== PDE10A – Phosphodiesterase, Sus scrofa ==

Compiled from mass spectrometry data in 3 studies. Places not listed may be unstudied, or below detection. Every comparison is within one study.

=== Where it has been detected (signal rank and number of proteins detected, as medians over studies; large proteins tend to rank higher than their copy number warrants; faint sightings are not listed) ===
• caudate nucleus  #830 of 5100 (1 study)
• sperm  #500 of 1300 (1 study)
• sperm  #1000 of 1700 (1 study)